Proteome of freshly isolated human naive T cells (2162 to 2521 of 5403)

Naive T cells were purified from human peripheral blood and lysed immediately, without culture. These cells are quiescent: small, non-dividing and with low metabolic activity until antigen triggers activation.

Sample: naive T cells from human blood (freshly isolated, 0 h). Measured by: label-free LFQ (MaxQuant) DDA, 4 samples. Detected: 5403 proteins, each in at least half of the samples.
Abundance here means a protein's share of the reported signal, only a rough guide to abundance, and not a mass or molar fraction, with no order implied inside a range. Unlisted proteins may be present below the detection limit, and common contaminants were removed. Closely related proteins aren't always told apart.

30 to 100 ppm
* ABCF2, ATP-binding cassette sub-family F member 2 [Q9UG63]
* ABI3, ABI gene family member 3 [Q9P2A4]
* ACBD3, Golgi resident protein GCP60 [Q9H3P7]
* ACOT9, Acyl-coenzyme A thioesterase 9, mitochondrial [Q9Y305]
* ACSL3, Fatty acid CoA ligase Acsl3 [O95573]
* ACYP1, Acylphosphatase-1 [P07311]
* ADAM10, Disintegrin and metalloproteinase domain-containing protein 10 [O14672]
* ADGRE5, Adhesion G protein-coupled receptor E5 [P48960]
* AGFG1, Arf-GAP domain and FG repeat-containing protein 1 [P52594]
* AHCTF1, Protein ELYS [Q8WYP5]
* AKAP8, A-kinase anchor protein 8 [O43823]
* AKT1, RAC-alpha serine/threonine-protein kinase [P31749]
* APOF, Apolipoprotein F [Q13790]
* APOM, Apolipoprotein M [O95445]
* APOOL, MICOS complex subunit MIC27 [Q6UXV4]
* ARAP1, Arf-GAP with Rho-GAP domain, ANK repeat and PH domain-containing protein 1 [Q96P48]
* ARL2BP, ADP-ribosylation factor-like protein 2-binding protein [Q9Y2Y0]
* ARL6IP4, ADP-ribosylation factor-like protein 6-interacting protein 4 [Q66PJ3]
* ASAP1, Arf-GAP with SH3 domain, ANK repeat and PH domain-containing protein 1 [Q9ULH1]
* ATG3, Ubiquitin-like-conjugating enzyme ATG3 [Q9NT62]
* ATOX1, Copper transport protein ATOX1 [O00244]
* ATP13A1, Endoplasmic reticulum transmembrane helix translocase [Q9HD20]
* ATP2B4, Plasma membrane calcium-transporting ATPase 4 [P23634]
* ATP5MF-PTCD1, Pentatricopeptide repeat-containing protein 1, mitochondrial [G3V325]
* ATP5MK, ATP synthase F(0) complex subunit k, mitochondrial [Q96IX5]
* ATP6V1E1, V-type proton ATPase subunit E 1 [P36543]
* ATP6V1H, V-type proton ATPase subunit H [Q9UI12]
* BABAM1, BRISC and BRCA1-A complex member 1 [Q9NWV8]
* BAG3, BAG family molecular chaperone regulator 3 [O95817]
* BCL2L13, Bcl-2-like protein 13 [Q9BXK5]
* BLM, RecQ-like DNA helicase BLM [P54132]
* BPTF, Nucleosome-remodeling factor subunit BPTF [Q12830]
* BRD2, Bromodomain-containing protein 2 [P25440]
* BRD3, Bromodomain-containing protein 3 [Q15059]
* BTN3A3, Butyrophilin subfamily 3 member A3 [O00478]
* C8A, Complement component C8 alpha chain [P07357]
* C9orf78, Splicing factor C9orf78 [Q9NZ63]
* CAPN7, Calpain-7 [Q9Y6W3]
* CARD8, Caspase recruitment domain-containing protein 8 [Q9Y2G2]
* CARHSP1, Calcium-regulated heat-stable protein 1 [Q9Y2V2]
* CASP8, Caspase-8 [Q14790]
* CBR4, 3-oxoacyl-[acyl-carrier-protein] reductase [Q8N4T8]
* CDK12, Cyclin-dependent kinase 12 [Q9NYV4]
* CEBPZ, CCAAT/enhancer-binding protein zeta [Q03701]
* CENPV, Centromere protein V [Q7Z7K6]
* CHD2, Chromodomain-helicase-DNA-binding protein 2 [O14647]
* CHKB, Choline/ethanolamine kinase [Q9Y259]
* CMSS1, Protein CMSS1 [Q9BQ75]
* CNTRL, Centriolin [Q7Z7A1]
* COQ6, Ubiquinone biosynthesis monooxygenase COQ6, mitochondrial [Q9Y2Z9]
* COQ8A, Atypical kinase COQ8A, mitochondrial [Q8NI60]
* CREBBP, CREB-binding protein [Q92793]
* CROCC, Rootletin [Q5TZA2]
* CRTC3, CREB-regulated transcription coactivator 3 [Q6UUV7]
* CRYBG1, Beta/gamma crystallin domain-containing protein 1 [Q9Y4K1]
* CTDP1, RNA polymerase II subunit A C-terminal domain phosphatase [Q9Y5B0]
* CTPS1, CTP synthase 1 [P17812]
* CWC15, Spliceosome-associated protein CWC15 homolog [Q9P013]
* CYP20A1, Cytochrome P450 20A1 [Q6UW02]
* DDB2, DNA damage-binding protein 2 [Q92466]
* DENND4C, DENN domain-containing protein 4C [Q5VZ89]
* DLG1, Disks large homolog 1 [Q12959]
* DNAJA3, DnaJ homolog subfamily A member 3, mitochondrial [Q96EY1]
* DRG2, Developmentally-regulated GTP-binding protein 2 [P55039]
* ECI1, Enoyl-CoA delta isomerase 1, mitochondrial [P42126]
* EIF2B5, Translation initiation factor eIF2B subunit epsilon [Q13144]
* ETFDH, Electron transfer flavoprotein-ubiquinone oxidoreductase, mitochondrial [Q16134]
* EXOC4, Exocyst complex component 4 [Q96A65]
* EXOSC7, Exosome complex component RRP42 [Q15024]
* EXOSC8, Exosome complex component RRP43 [Q96B26]
* FDXR, NADPH:adrenodoxin oxidoreductase, mitochondrial [P22570]
* FKBP15, FK506-binding protein 15 [Q5T1M5]
* FNTA, Protein farnesyltransferase/geranylgeranyltransferase type-1 subunit alpha [P49354]
* FTSJ3, pre-rRNA 2'-O-ribose RNA methyltransferase FTSJ3 [Q8IY81]
* GAPVD1, GTPase-activating protein and VPS9 domain-containing protein 1 [Q14C86]
* GATD1, Glutamine amidotransferase-like class 1 domain-containing protein 1 [Q8NB37]
* GLG1, Golgi apparatus protein 1 [Q92896]
* GLIPR2, Golgi-associated plant pathogenesis-related protein 1 [Q9H4G4]
* GLTP, Glycolipid transfer protein [Q9NZD2]
* GPA33, Cell surface A33 antigen [Q99795]
* GRIPAP1, GRIP1-associated protein 1 [Q4V328]
* GSPT2, Eukaryotic peptide chain release factor GTP-binding subunit ERF3B [Q8IYD1]
* H0YC42, Tumor protein D52
* HACD3, Very-long-chain (3R)-3-hydroxyacyl-CoA dehydratase 3 [Q9P035]
* HDAC2, Histone deacetylase 2 [Q92769]
* HDLBP, Vigilin [Q00341]
* HEBP1, Heme-binding protein 1 [Q9NRV9]
* HECA, Headcase protein homolog [Q9UBI9]
* HGS, Hepatocyte growth factor-regulated tyrosine kinase substrate [O14964]
* HIP1R, Huntingtin-interacting protein 1-related protein [O75146]
* HMGCL, Hydroxymethylglutaryl-CoA lyase, mitochondrial [P35914]
* HPF1, Histone PARylation factor 1 [Q9NWY4]
* IBA57, Iron-sulfur cluster assembly factor IBA57, mitochondrial [Q5T440]
* IFI35, Interferon-induced 35 kDa protein [P80217]
* IKBKG, NF-kappa-B essential modulator [Q9Y6K9]
* IKZF3, Zinc finger protein Aiolos [Q9UKT9]
* INTS1, Integrator complex subunit 1 [Q8N201]
* IPO8, Importin-8 [O15397]
* ITPKB, Inositol-trisphosphate 3-kinase B [P27987]
* JPT2, Jupiter microtubule associated homolog 2 [Q9H910]
* KAT8, Histone acetyltransferase KAT8 [Q9H7Z6]
* KDSR, 3-ketodihydrosphingosine reductase [Q06136]
* KRI1, Protein KRI1 homolog [Q8N9T8]
* LACTB, Serine beta-lactamase-like protein LACTB, mitochondrial [P83111]
* LACTB2, Endoribonuclease LACTB2 [Q53H82]
* LAMTOR5, Ragulator complex protein LAMTOR5 [O43504]
* LEMD2, LEM domain-containing protein 2 [Q8NC56]
* LIME1, Lck interacting transmembrane adaptor 1 [A0A087WT39]
* LRRC40, Leucine-rich repeat-containing protein 40 [Q9H9A6]
* LY75, Lymphocyte antigen 75 [O60449]
* MAP2K3, Dual specificity mitogen-activated protein kinase kinase 3 [P46734]
* MAP2K4, Dual specificity mitogen-activated protein kinase kinase 4 [P45985]
* MAP2K6, Dual specificity mitogen-activated protein kinase kinase 6 [P52564]
* MAVS, Mitochondrial antiviral-signaling protein [Q7Z434]
* MBD2, Methyl-CpG-binding domain protein 2 [Q9UBB5]
* MIER1, Mesoderm induction early response protein 1 [Q8N108]
* MLEC, Malectin [Q14165]
* MOCS3, Adenylyltransferase and sulfurtransferase MOCS3 [O95396]
* MRI1, Methylthioribose-1-phosphate isomerase [Q9BV20]
* MRPL15, Large ribosomal subunit protein uL15m [Q9P015]
* MRPL37, Large ribosomal subunit protein mL37 [Q9BZE1]
* MRPL46, Large ribosomal subunit protein mL46 [Q9H2W6]
* MRPL50, Large ribosomal subunit protein mL50 [Q8N5N7]
* MSI2, RNA-binding protein Musashi homolog 2 [Q96DH6]
* MT-ATP6, ATP synthase F(0) complex subunit a [P00846]
* MTMR1, Phosphatidylinositol-3-phosphate phosphatase MTMR1 [Q13613]
* MYDGF, Myeloid-derived growth factor [Q969H8]
* MYO5A, Unconventional myosin-Va [Q9Y4I1]
* NAAA, N-acylethanolamine-hydrolyzing acid amidase [Q02083]
* NDRG2, Protein NDRG2 [Q9UN36]
* NDUFA11, NADH dehydrogenase [ubiquinone] 1 alpha subcomplex subunit 11 [Q86Y39]
* NDUFAF4, NADH dehydrogenase [ubiquinone] 1 alpha subcomplex assembly factor 4 [Q9P032]
* NDUFB5, NADH dehydrogenase [ubiquinone] 1 beta subcomplex subunit 5, mitochondrial [O43674]
* NDUFS8, NADH dehydrogenase [ubiquinone] iron-sulfur protein 8, mitochondrial [O00217]
* NHEJ1, Non-homologous end-joining factor 1 [Q9H9Q4]
* NLRP1, NACHT, LRR and PYD domains-containing protein 1 [Q9C000]
* NOC2L, Nucleolar complex protein 2 homolog [Q9Y3T9]
* NOC4L, Nucleolar complex protein 4 homolog [Q9BVI4]
* NOL11, Nucleolar protein 11 [Q9H8H0]
* NOL9, Polynucleotide 5'-hydroxyl-kinase NOL9 [Q5SY16]
* NOMO1, BOS complex subunit NOMO1 [Q15155]
* NRAS, GTPase NRas [P01111]
* NT5C, 5'(3')-deoxyribonucleotidase, cytosolic type [Q8TCD5]
* NUBP1, Cytosolic Fe-S cluster assembly factor NUBP1 [P53384]
* NUBP2, Cytosolic Fe-S cluster assembly factor NUBP2 [Q9Y5Y2]
* NUDCD1, NudC domain-containing protein 1 [Q96RS6]
* NUDT16L1, Tudor-interacting repair regulator protein [Q9BRJ7]
* ORM2, Alpha-1-acid glycoprotein 2 [P19652]
* PABPC4, Polyadenylate-binding protein 4 [Q13310]
* PAK1IP1, p21-activated protein kinase-interacting protein 1 [Q9NWT1]
* PARN, Poly(A)-specific ribonuclease PARN [O95453]
* PARP4, Protein mono-ADP-ribosyltransferase PARP4 [Q9UKK3]
* PCYT2, Ethanolamine-phosphate cytidylyltransferase [Q99447]
* PDK1, [Pyruvate dehydrogenase (acetyl-transferring)] kinase isozyme 1, mitochondrial [Q15118]
* PECR, Peroxisomal trans-2-enoyl-CoA reductase [Q9BY49]
* PEF1, Peflin [Q9UBV8]
* PFDN1, Prefoldin subunit 1 [O60925]
* PFKM, ATP-dependent 6-phosphofructokinase, muscle type [P08237]
* PHF3, PHD finger protein 3 [Q92576]
* PHF6, PHD finger protein 6 [Q8IWS0]
* PHGDH, D-3-phosphoglycerate dehydrogenase [O43175]
* PIK3R4, Phosphoinositide 3-kinase regulatory subunit 4 [Q99570]
* PMPCB, Mitochondrial-processing peptidase subunit beta [O75439]
* PMVK, Phosphomevalonate kinase [Q15126]
* PNKP, Bifunctional polynucleotide phosphatase/kinase [Q96T60]
* POLR1C, DNA-directed RNA polymerases I and III subunit RPAC1 [O15160]
* POLR2E, DNA-directed RNA polymerases I, II, and III subunit RPABC1 [P19388]
* POLR2G, DNA-directed RNA polymerase II subunit RPB7 [P62487]
* POR, NADPH--cytochrome P450 reductase [P16435]
* POTEE/POTEI, POTE ankyrin domain family member E [Q6S8J3]
* PPID, Peptidyl-prolyl cis-trans isomerase D [Q08752]
* PPIL2, RING-type E3 ubiquitin-protein ligase PPIL2 [Q13356]
* PPIL4, Peptidyl-prolyl cis-trans isomerase-like 4 [Q8WUA2]
* PPME1, Protein phosphatase methylesterase 1 [Q9Y570]
* PPP1CC, Serine/threonine-protein phosphatase PP1-gamma catalytic subunit [P36873]
* PPP1R21, Protein phosphatase 1 regulatory subunit 21 [Q6ZMI0]
* PPP2R5C, Serine/threonine-protein phosphatase 2A 56 kDa regulatory subunit gamma isoform [Q13362]
* PPP4C, Serine/threonine-protein phosphatase 4 catalytic subunit [P60510]
* PPP4R2, Serine/threonine-protein phosphatase 4 regulatory subunit 2 [Q9NY27]
* PPT1, Palmitoyl-protein thioesterase 1 [P50897]
* PSAT1, Phosphoserine aminotransferase [Q9Y617]
* PSME3, Proteasome activator complex subunit 3 [P61289]
* PTGES2, Prostaglandin E synthase 2 [Q9H7Z7]
* PUM3, Pumilio homolog 3 [Q15397]
* QKI, KH domain-containing RNA-binding protein QKI [Q96PU8]
* RAB43, Ras-related protein Rab-43 [Q86YS6]
* RAB5B, Ras-related protein Rab-5B [P61020]
* RABIF, Guanine nucleotide exchange factor MSS4 [P47224]
* RABL6, Rab-like protein 6 [Q3YEC7]
* RAP1A, Ras-related protein Rap-1A [P62834]
* RASSF5, Ras association domain-containing protein 5 [Q8WWW0]
* RBM12B, RNA-binding protein 12B [Q8IXT5]
* RBM5, RNA-binding protein 5 [P52756]
* RBMXL1, RNA binding motif protein, X-linked-like-1 [Q96E39]
* RBPJ, Recombining binding protein suppressor of hairless [Q06330]
* RDH11, Retinol dehydrogenase 11 [Q8TC12]
* RDH14, Retinol dehydrogenase 14 [Q9HBH5]
* REPS1, RalBP1-associated Eps domain-containing protein 1 [Q96D71]
* RFC4, Replication factor C subunit 4 [P35249]
* RING1, E3 ubiquitin-protein ligase RING1 [Q06587]
* RNASEH2A, Ribonuclease H2 subunit A [O75792]
* RNF113A, E3 ubiquitin-protein ligase RNF113A [O15541]
* RNF114, E3 ubiquitin-protein ligase RNF114 [Q9Y508]
* RPL7L1, Ribosomal protein uL30-like [Q6DKI1]
* RPP30, Ribonuclease P protein subunit p30 [P78346]
* RRP9, U3 small nucleolar RNA-interacting protein 2 [O43818]
* RSBN1, Lysine-specific demethylase 9 [Q5VWQ0]
* RSU1, Ras suppressor protein 1 [Q15404]
* RUNX3, Runt-related transcription factor 3 [Q13761]
* SCAMP2, Secretory carrier-associated membrane protein 2 [O15127]
* SCAMP3, Secretory carrier-associated membrane protein 3 [O14828]
* SCO1, Protein SCO1 homolog, mitochondrial [O75880]
* SCRN2, Secernin-2 [Q96FV2]
* SCYL1, N-terminal kinase-like protein [Q96KG9]
* SDCBP, Syntenin-1 [O00560]
* SEC11A, Signal peptidase complex catalytic subunit SEC11A [P67812]
* SEC24B, Protein transport protein Sec24B [O95487]
* SELL, L-selectin [P14151]
* SEPTIN11, Septin-11 [Q9NVA2]
* SEPTIN3, Neuronal-specific septin-3 [Q9UH03]
* SHMT1, Serine hydroxymethyltransferase, cytosolic [P34896]
* SLC3A2, Amino acid transporter heavy chain SLC3A2 [P08195]
* SMARCB1, SWI/SNF-related matrix-associated actin-dependent regulator of chromatin subfamily B member 1 [Q12824]
* SNX27, Sorting nexin-27 [Q96L92]
* SNX3, Sorting nexin-3 [O60493]
* SNX5, Sorting nexin-5 [Q9Y5X3]
* SPCS1, Signal peptidase complex subunit 1 [Q9Y6A9]
* SRPK2, SRSF protein kinase 2 [P78362]
* SSR1, Translocon-associated protein subunit alpha [P43307]
* STAMBP, STAM-binding protein [O95630]
* STK17B, Serine/threonine-protein kinase 17B [O94768]
* SUMF2, Inactive C-alpha-formylglycine-generating enzyme 2 [Q8NBJ7]
* SURF4, Surfeit locus protein 4 [O15260]
* TASOR, Protein TASOR [Q9UK61]
* TCAF2, TRPM8 channel-associated factor 2 [A6NFQ2]
* THAP11, THAP domain-containing protein 11 [Q96EK4]
* TIA1, Cytotoxic granule associated RNA binding protein TIA1 [P31483]
* TIMM13, Mitochondrial import inner membrane translocase subunit Tim13 [Q9Y5L4]
* TIMM50, Mitochondrial import inner membrane translocase subunit TIM50 [Q3ZCQ8]
* TIMM8A, Mitochondrial import inner membrane translocase subunit Tim8 A [O60220]
* TLE3, Transducin-like enhancer protein 3 [Q04726]
* TMA16, Translation machinery-associated protein 16 [Q96EY4]
* TMED9, Transmembrane emp24 domain-containing protein 9 [Q9BVK6]
* TMEM263, Transmembrane protein 263 [Q8WUH6]
* TNPO2, Transportin-2 [O14787]
* TPRKB, EKC/KEOPS complex subunit TPRKB [Q9Y3C4]
* TRMT11, tRNA (guanine(10)-N(2))-methyltransferase TRMT11 [Q7Z4G4]
* TRMT6, tRNA (adenine(58)-N(1))-methyltransferase non-catalytic subunit TRM6 [Q9UJA5]
* TSFM, Elongation factor Ts, mitochondrial [P43897]
* TSPO, Translocator protein [P30536]
* TTC1, Tetratricopeptide repeat protein 1 [Q99614]
* TUBG1/TUBG2, Tubulin gamma-1 chain [P23258]
* TXN2, Thioredoxin, mitochondrial [Q99757]
* UBASH3B, Ubiquitin-associated and SH3 domain-containing protein B [Q8TF42]
* UBE2K, Ubiquitin-conjugating enzyme E2 K [P61086]
* UBQLN2, Ubiquilin-2 [Q9UHD9]
* UNK, RING finger protein unkempt homolog [Q9C0B0]
* USP4, Ubiquitin carboxyl-terminal hydrolase 4 [Q13107]
* UTP15, U3 small nucleolar RNA-associated protein 15 homolog [Q8TED0]
* UTP18, U3 small nucleolar RNA-associated protein 18 homolog [Q9Y5J1]
* VBP1, Prefoldin subunit 3 [P61758]
* VPS18, Vacuolar protein sorting-associated protein 18 homolog [Q9P253]
* WBP2, WW domain-binding protein 2 [Q969T9]
* WDR33, pre-mRNA 3' end processing protein WDR33 [Q9C0J8]
* WDR6, tRNA (34-2'-O)-methyltransferase regulator WDR6 [Q9NNW5]
* WDR77, Methylosome protein WDR77 [Q9BQA1]
* WDR81, WD repeat-containing protein 81 [Q562E7]
* XPO4, Exportin-4 [Q9C0E2]
* XPO5, Exportin-5 [Q9HAV4]
* ZMPSTE24, CAAX prenyl protease 1 homolog [O75844]
* ZZEF1, Zinc finger ZZ-type and EF-hand domain-containing protein 1 [O43149]

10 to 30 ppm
* ADRM1, Proteasomal ubiquitin receptor ADRM1 [Q16186]
* ALKBH5, RNA demethylase ALKBH5 [Q6P6C2]
* ANKHD1, Ankyrin repeat and KH domain-containing protein 1 [Q8IWZ3]
* AP2S1, AP-2 complex subunit sigma [P53680]
* ARHGAP27, Rho GTPase-activating protein 27 [Q6ZUM4]
* ATXN10, Ataxin-10 [Q9UBB4]
* BCL2, Apoptosis regulator Bcl-2 [P10415]
* BCL7C, B-cell CLL/lymphoma 7 protein family member C [Q8WUZ0]
* BYSL, Bystin [Q13895]
* C8G, Complement component C8 gamma chain [P07360]
* CAMK1D, Calcium/calmodulin-dependent protein kinase type 1D [Q8IU85]
* CC2D1B, Coiled-coil and C2 domain-containing protein 1B [H7C1U3]
* CCDC12, Coiled-coil domain-containing protein 12 [Q8WUD4]
* CCDC22, Coiled-coil domain-containing protein 22 [O60826]
* CCDC47, PAT complex subunit CCDC47 [Q96A33]
* CCDC9, Coiled-coil domain-containing protein 9 [Q9Y3X0]
* CDK7, Cyclin-dependent kinase 7 [P50613]
* CENPC, Centromere protein C [Q03188]
* CLASP2, CLIP-associating protein 1 [E7ERI8]
* COMMD1, COMM domain-containing protein 1 [Q8N668]
* COPG2, Coatomer subunit gamma-2 [Q9UBF2]
* CYBC1, Cytochrome b-245 chaperone 1 [Q9BQA9]
* DCAF7, DDB1- and CUL4-associated factor 7 [P61962]
* DCP1A, mRNA-decapping enzyme 1A [Q9NPI6]
* DNAJC7, DnaJ homolog subfamily C member 7 [Q99615]
* DPP9, Dipeptidyl peptidase 9 [Q86TI2]
* EFL1, Elongation factor-like GTPase 1 [Q7Z2Z2]
* EIPR1, EARP and GARP complex-interacting protein 1 [Q53HC9]
* EXOC3, Exocyst complex component 3 [O60645]
* EXOSC6, Exosome complex component MTR3 [Q5RKV6]
* FAM120B, Constitutive coactivator of peroxisome proliferator-activated receptor gamma [Q96EK7]
* FKBP8, Peptidyl-prolyl cis-trans isomerase FKBP8 [Q14318]
* GGPS1, Geranylgeranyl pyrophosphate synthase [O95749]
* GLB1, Beta-galactosidase [P16278]
* GMPPA, Mannose-1-phosphate guanylyltransferase regulatory subunit alpha [Q96IJ6]
* GNG5, Guanine nucleotide-binding protein G(I)/G(S)/G(O) subunit gamma-5 [P63218]
* GTF2F1, General transcription factor IIF subunit 1 [P35269]
* HMCES, Abasic site processing protein HMCES [Q96FZ2]
* HOOK3, Protein Hook homolog 3 [Q86VS8]
* HSPBP1, Hsp70-binding protein 1 [Q9NZL4]
* HTATIP2, Protein HTATIP2 [Q9BUP3]
* IGHG4, Immunoglobulin heavy constant gamma 4 [P01861]
* IPO9, Importin-9 [Q96P70]
* ITGA6, Integrin alpha-6 [P23229]
* KBTBD11, Kelch repeat and BTB domain-containing protein 11 [O94819]
* KPNA1, Importin subunit alpha-5 [P52294]
* KPNA3, Importin subunit alpha-4 [O00505]
* LAGE3, EKC/KEOPS complex subunit LAGE3 [Q14657]
* LRCH3, DISP complex protein LRCH3 [Q96II8]
* MBD1, Methyl-CpG-binding domain protein 1 [Q9UIS9]
* MRPL11, Large ribosomal subunit protein uL11m [Q9Y3B7]
* MRPL3, Large ribosomal subunit protein uL3m [P09001]
* MT1X, Metallothionein-1X [P80297]
* NCBP2, Nuclear cap-binding protein subunit 2 [P52298]
* NELFCD, Negative elongation factor C/D [Q8IXH7]
* NELFE, Negative elongation factor E [P18615]
* NIP7, 60S ribosome subunit biogenesis protein NIP7 homolog [Q9Y221]
* NOP14, Nucleolar protein 14 [P78316]
* PARP14, Protein mono-ADP-ribosyltransferase PARP14 [Q460N5]
* PHC3, Polyhomeotic-like protein 3 [Q8NDX5]
* PLGRKT, Plasminogen receptor (KT) [Q9HBL7]
* POLR2I, DNA-directed RNA polymerase II subunit RPB9 [P36954]
* PRKAG1, 5'-AMP-activated protein kinase subunit gamma-1 [P54619]
* RAB18, Ras-related protein Rab-18 [Q9NP72]
* RCL1, RNA 3'-terminal phosphate cyclase-like protein [Q9Y2P8]
* RNF126, E3 ubiquitin-protein ligase RNF126 [Q9BV68]
* RNF2, E3 ubiquitin-protein ligase RING2 [Q99496]
* RPAP3, RNA polymerase II-associated protein 3 [Q9H6T3]
* SAP30BP, SAP30-binding protein [Q9UHR5]
* SEC23B, Protein transport protein Sec23B [Q15437]
* SEMA4D, Semaphorin-4D [Q92854]
* SORD, Sorbitol dehydrogenase [Q00796]
* SORL1, Sortilin-related receptor [Q92673]
* SQSTM1, Sequestosome-1 [Q13501]
* STAM, Signal transducing adapter molecule 1 [Q92783]
* STRIP1, Striatin-interacting protein 1 [Q5VSL9]
* SVIL, Supervillin [O95425]
* SYTL1, Synaptotagmin-like protein 1 [Q8IYJ3]
* TACO1, Translational activator of cytochrome c oxidase 1 [Q9BSH4]
* TAF4, Transcription initiation factor TFIID subunit 4 [O00268]
* TDP1, Tyrosyl-DNA phosphodiesterase 1 [Q9NUW8]
* TM9SF3, Transmembrane 9 superfamily member 3 [Q9HD45]
* TRAPPC10, Trafficking protein particle complex subunit 10 [P48553]
* UBE3A, Ubiquitin-protein ligase E3A [Q05086]
* USP10, Ubiquitin carboxyl-terminal hydrolase 10 [Q14694]
* VEZF1, Vascular endothelial zinc finger 1 [Q14119]
* WASHC2A, WASH complex subunit 2A [Q641Q2]
* WDR75, WD repeat-containing protein 75 [Q8IWA0]
* YKT6, Synaptobrevin homolog YKT6 [O15498]